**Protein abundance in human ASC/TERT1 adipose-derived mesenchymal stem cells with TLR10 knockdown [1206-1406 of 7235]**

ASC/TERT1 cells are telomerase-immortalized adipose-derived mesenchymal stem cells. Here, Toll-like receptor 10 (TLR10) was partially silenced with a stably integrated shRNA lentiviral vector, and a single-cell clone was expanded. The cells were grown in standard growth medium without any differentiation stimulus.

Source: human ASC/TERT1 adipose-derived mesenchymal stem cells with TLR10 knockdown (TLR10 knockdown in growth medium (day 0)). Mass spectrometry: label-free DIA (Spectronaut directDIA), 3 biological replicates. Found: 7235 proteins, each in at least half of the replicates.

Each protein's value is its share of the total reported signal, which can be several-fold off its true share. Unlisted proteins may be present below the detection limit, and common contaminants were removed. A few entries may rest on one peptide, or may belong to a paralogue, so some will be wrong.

| symbol | description | share (ppm) |
| --- | --- | --- |
| NNT | NAD(P) transhydrogenase, mitochondrial | 110 |
| DPP3 | Dipeptidyl peptidase 3 | 110 |
| CNP | 2',3'-cyclic-nucleotide 3'-phosphodiesterase | 110 |
| EDF1 | Endothelial differentiation-related factor 1 | 110 |
| DCN | Decorin | 110 |
| WDR12 | Ribosome biogenesis protein WDR12 | 110 |
| DCXR | L-xylulose reductase | 110 |
| VPS4B | Vacuolar protein sorting-associated protein 4B | 110 |
| NTPCR | Cancer-related nucleoside-triphosphatase | 110 |
| ATP6V1H | V-type proton ATPase subunit H | 110 |
| ATP5F1EP2 | ATP synthase subunit epsilon-like protein, mitochondrial | 110 |
| ME1 | NADP-dependent malic enzyme | 110 |
| EML4 | Echinoderm microtubule-associated protein-like 4 | 110 |
| ABRACL | Costars family protein ABRACL | 110 |
| CSRP2 | Cysteine and glycine-rich protein 2 | 110 |
| EHD1 | EH domain-containing protein 1 | 110 |
| LIMA1 | LIM domain and actin-binding protein 1 | 110 |
| PRPF6 | Pre-mRNA-processing factor 6 | 110 |
| ARPC1A | Actin-related protein 2/3 complex subunit 1A | 110 |
| G3BP2 | Ras GTPase-activating protein-binding protein 2 | 100 |
| GFPT1 | Glutamine--fructose-6-phosphate aminotransferase [isomerizing] 1 | 100 |
| MAP1A | Microtubule-associated protein 1A | 100 |
| LAMTOR1 | Ragulator complex protein LAMTOR1 | 100 |
| MRPL45 | Large ribosomal subunit protein mL45 | 100 |
| PFAS | Phosphoribosylformylglycinamidine synthase | 100 |
| SEC23IP | SEC23-interacting protein | 100 |
| EIF3J | Eukaryotic translation initiation factor 3 subunit J | 100 |
| TRMT112 | Multifunctional methyltransferase subunit TRM112-like protein | 100 |
| MCM5 | DNA replication licensing factor MCM5 | 100 |
| NLN | Neurolysin, mitochondrial | 100 |
| BACC1 | BPTF-associated chromatin complex component 1 | 100 |
| CTSC | Dipeptidyl peptidase 1 | 100 |
| LNPK | Endoplasmic reticulum junction formation protein lunapark | 100 |
| STX7 | Syntaxin-7 | 100 |
| CUL2 | Cullin-2 | 100 |
| ECI1 | Enoyl-CoA delta isomerase 1, mitochondrial | 100 |
| SGSH | N-sulphoglucosamine sulphohydrolase | 100 |
| ACSL4 | Long-chain-fatty-acid--CoA ligase 4 | 100 |
| LNPEP | Leucyl-cystinyl aminopeptidase | 100 |
| GNL3 | Guanine nucleotide-binding protein-like 3 | 100 |
| TIMM44 | Mitochondrial import inner membrane translocase subunit TIM44 | 100 |
| PRKAA1 | 5'-AMP-activated protein kinase catalytic subunit alpha-1 | 100 |
| DCTN1 | Dynactin subunit 1 | 100 |
| NUP155 | Nuclear pore complex protein Nup155 | 100 |
| PMPCB | Mitochondrial-processing peptidase subunit beta | 100 |
| LRPAP1 | Alpha-2-macroglobulin receptor-associated protein | 100 |
| PGRMC2 | Membrane-associated progesterone receptor component 2 | 100 |
| NUP98 | Nuclear pore complex protein Nup98-Nup96 | 100 |
| DNAJA2 | DnaJ homolog subfamily A member 2 | 100 |
| PLD3 | 5'-3' exonuclease PLD3 | 100 |
| EFHD1 | EF-hand domain-containing protein D1 | 100 |
| NDUFAB1 | Acyl carrier protein, mitochondrial | 100 |
| TIMM13 | Mitochondrial import inner membrane translocase subunit Tim13 | 100 |
| ACY1 | Aminoacylase-1 | 100 |
| CTNNA1 | Catenin alpha-1 | 100 |
| HUWE1 | E3 ubiquitin-protein ligase HUWE1 | 100 |
| CCS | Copper chaperone for superoxide dismutase | 100 |
| LEMD2 | LEM domain-containing protein 2 | 100 |
| PSMB2 | Proteasome subunit beta type-2 | 100 |
| SLC35B2 | Adenosine 3'-phospho 5'-phosphosulfate transporter 1 | 100 |
| M6PR | Cation-dependent mannose-6-phosphate receptor | 100 |
| PARVA | Alpha-parvin | 100 |
| TXNDC17 | Thioredoxin domain-containing protein 17 | 100 |
| PLIN2 | Perilipin-2 | 100 |
| CRYBG3 | Very large A-kinase anchor protein | 100 |
| NES | Nestin | 100 |
| RAP1GDS1 | Rap1 GTPase-GDP dissociation stimulator 1 | 100 |
| MLEC | Malectin | 100 |
| PSMD12 | 26S proteasome non-ATPase regulatory subunit 12 | 100 |
| CD99 | CD99 antigen | 100 |
| MCTS1 | Malignant T-cell-amplified sequence 1 | 100 |
| IGF2BP1 | Insulin-like growth factor 2 mRNA-binding protein 1 | 99 |
| LRRFIP2 | Leucine-rich repeat flightless-interacting protein 2 | 99 |
| RBM12 | RNA-binding protein 12 | 99 |
| HMGCL | Hydroxymethylglutaryl-CoA lyase, mitochondrial | 99 |
| NDUFS8 | NADH dehydrogenase [ubiquinone] iron-sulfur protein 8, mitochondrial | 99 |
| UVRAG | UV radiation resistance-associated gene protein | 99 |
| FMR1 | Fragile X messenger ribonucleoprotein 1 | 99 |
| COPS2 | COP9 signalosome complex subunit 2 | 99 |
| NUP54 | Nucleoporin p54 | 99 |
| SNU13 | NHP2-like protein 1 | 99 |
| DDX23 | Probable ATP-dependent RNA helicase DDX23 | 99 |
| SDF4 | 45 kDa calcium-binding protein | 99 |
| MAT2A | S-adenosylmethionine synthase isoform type-2 | 98 |
| DUSP3 | Dual specificity protein phosphatase 3 | 98 |
| NAA16 | N-alpha-acetyltransferase 16, NatA auxiliary subunit | 98 |
| AP1M1 | AP-1 complex subunit mu-1 | 98 |
| PRCP | Lysosomal Pro-X carboxypeptidase | 98 |
| MAGOHB | Protein mago nashi homolog 2 | 98 |
| SNRPC | U1 small nuclear ribonucleoprotein C | 98 |
| MRC2 | C-type mannose receptor 2 | 98 |
| TPM1 | Tropomyosin alpha-1 chain | 97 |
| MARS1 | Methionine--tRNA ligase, cytoplasmic | 97 |
| ARFGAP1 | ADP-ribosylation factor GTPase-activating protein 1 | 97 |
| SBDS | Ribosome maturation protein SBDS | 97 |
| SRSF6 | Serine/arginine-rich splicing factor 6 | 97 |
| TTC1 | Tetratricopeptide repeat protein 1 | 97 |
| ACOT13 | Acyl-coenzyme A thioesterase 13 | 97 |
| DHRS4 | Dehydrogenase/reductase SDR family member 4 | 97 |
| MCM6 | DNA replication licensing factor MCM6 | 97 |
| MRPL49 | Large ribosomal subunit protein mL49 | 97 |
| LSM6 | U6 snRNA-associated Sm-like protein LSm6 | 97 |
| DRG1 | Developmentally-regulated GTP-binding protein 1 | 97 |
| PIK3C3 | Phosphatidylinositol 3-kinase catalytic subunit type 3 | 96 |
| MRPS23 | Small ribosomal subunit protein mS23 | 96 |
| PPP6C | Serine/threonine-protein phosphatase 6 catalytic subunit | 96 |
| LPXN | Leupaxin | 96 |
| SF3B6 | Splicing factor 3B subunit 6 | 96 |
| RAB1B | Ras-related protein Rab-1B | 96 |
| NAT10 | RNA cytidine acetyltransferase | 96 |
| PPIH | Peptidyl-prolyl cis-trans isomerase H | 95 |
| UBTF | Nucleolar transcription factor 1 | 95 |
| KLC1 | Kinesin light chain 1 | 95 |
| GALK1 | Galactokinase | 95 |
| HEBP2 | Heme-binding protein 2 | 95 |
| PALM2AKAP2 | PALM2-AKAP2 fusion protein | 95 |
| BDH2 | Dehydrogenase/reductase SDR family member 6 | 95 |
| IDE | Insulin-degrading enzyme | 95 |
| WBP2 | WW domain-binding protein 2 | 95 |
| NDUFA10 | NADH dehydrogenase [ubiquinone] 1 alpha subcomplex subunit 10, mitochondrial | 95 |
| PDCD6 | Programmed cell death protein 6 | 95 |
| SUGT1 | Protein SGT1 homolog | 94 |
| FGF2 | Fibroblast growth factor 2 | 94 |
| TOP2B | DNA topoisomerase 2-beta | 94 |
| BTF3 | Transcription factor BTF3 | 94 |
| DHRS7 | Dehydrogenase/reductase SDR family member 7 | 94 |
| PAFAH1B3 | Platelet-activating factor acetylhydrolase IB subunit alpha1 | 94 |
| SRSF5 | Serine/arginine-rich splicing factor 5 | 94 |
| NDUFS3 | NADH dehydrogenase [ubiquinone] iron-sulfur protein 3, mitochondrial | 94 |
| AAMDC | Mth938 domain-containing protein | 94 |
| RBM8A | RNA-binding protein 8A | 94 |
| ACAT2 | Acetyl-CoA acetyltransferase, cytosolic | 93 |
| VAT1L | Synaptic vesicle membrane protein VAT-1 homolog-like | 93 |
| DPM1 | Dolichol-phosphate mannosyltransferase subunit 1 | 93 |
| SF3A2 | Splicing factor 3A subunit 2 | 93 |
| FAF2 | FAS-associated factor 2 | 93 |
| NCLN | BOS complex subunit NCLN | 93 |
| TPBG | Trophoblast glycoprotein | 93 |
| ACTL6A | Actin-like protein 6A | 93 |
| PTPA | Serine/threonine-protein phosphatase 2A activator | 93 |
| SUCLA2 | Succinate--CoA ligase [ADP-forming] subunit beta, mitochondrial | 92 |
| AURKAIP1 | Small ribosomal subunit protein mS38 | 92 |
| SLC1A5 | Neutral amino acid transporter B(0) | 92 |
| RBM14 | RNA-binding protein 14 | 92 |
| OAT | Ornithine aminotransferase, mitochondrial | 92 |
| TJP2 | Tight junction protein 2 | 92 |
| CORO1B | Coronin-1B | 92 |
| PDLIM5 | PDZ and LIM domain protein 5 | 92 |
| STRAP | Serine-threonine kinase receptor-associated protein | 92 |
| ROCK2 | Rho-associated protein kinase 2 | 92 |
| SKIC3 | Superkiller complex protein 3 | 91 |
| TOR1AIP1 | Torsin-1A-interacting protein 1 | 91 |
| CYFIP1 | Cytoplasmic FMR1-interacting protein 1 | 91 |
| AGFG1 | Arf-GAP domain and FG repeat-containing protein 1 | 91 |
| FXR1 | RNA-binding protein FXR1 | 91 |
| SERPINE1 | Plasminogen activator inhibitor 1 | 90 |
| ARL8B | ADP-ribosylation factor-like protein 8B | 90 |
| MCRIP1 | Mapk-regulated corepressor-interacting protein 1 | 90 |
| IQCA1 | Dynein regulatory complex protein 11 | 90 |
| MCM2 | DNA replication licensing factor MCM2 | 90 |
| YBX3 | Y-box-binding protein 3 | 90 |
| PPP1R18 | Phostensin | 90 |
| HCFC1 | Host cell factor 1 | 90 |
| BLMH | Bleomycin hydrolase | 90 |
| CPPED1 | Serine/threonine-protein phosphatase CPPED1 | 90 |
| IST1 | IST1 homolog | 90 |
| YAP1 | Transcriptional coactivator YAP1 | 90 |
| POLR2B | DNA-directed RNA polymerase II subunit RPB2 | 90 |
| SCRN1 | Secernin-1 | 90 |
| CACNA2D1 | Voltage-dependent calcium channel subunit alpha-2/delta-1 | 89 |
| CTBP1 | C-terminal-binding protein 1 | 89 |
| PICALM | Phosphatidylinositol-binding clathrin assembly protein | 89 |
| TMA7 | Translation machinery-associated protein 7 | 89 |
| MRTO4 | mRNA turnover protein 4 homolog | 89 |
| DDX21 | Nucleolar RNA helicase 2 | 89 |
| NUP205 | Nuclear pore complex protein Nup205 | 89 |
| YIPF5 | Protein YIPF5 | 89 |
| NEK9 | Serine/threonine-protein kinase Nek9 | 89 |
| RAB5C | Ras-related protein Rab-5C | 88 |
| MLLT1 | Protein ENL | 88 |
| MVD | Diphosphomevalonate decarboxylase | 88 |
| ALDH18A1 | Delta-1-pyrroline-5-carboxylate synthase | 88 |
| FAM120A | Constitutive coactivator of PPAR-gamma-like protein 1 | 88 |
| RIN1 | Ras and Rab interactor 1 | 88 |
| ASAH1 | Acid ceramidase | 88 |
| EPHX1 | Epoxide hydrolase 1 | 88 |
| SSR1 | Translocon-associated protein subunit alpha | 88 |
| MARCHF9 | E3 ubiquitin-protein ligase MARCHF9 | 87 |
| RCC1 | Regulator of chromosome condensation | 87 |
| VASP | Vasodilator-stimulated phosphoprotein | 87 |
| GCSH | Glycine cleavage system H protein, mitochondrial | 87 |
| EIF4B | Eukaryotic translation initiation factor 4B | 87 |
| SRP68 | Signal recognition particle subunit SRP68 | 87 |
| HMGB1 | High mobility group protein B1 | 87 |
| MCFD2 | Multiple coagulation factor deficiency protein 2 | 87 |
| SH3KBP1 | SH3 domain-containing kinase-binding protein 1 | 87 |
| SF1 | Splicing factor 1 | 87 |
| C11orf68 | UPF0696 protein C11orf68 | 86 |
| UBR4 | E3 ubiquitin-protein ligase UBR4 | 86 |
| SCAMP3 | Secretory carrier-associated membrane protein 3 | 86 |
| FEN1 | Flap endonuclease 1 | 86 |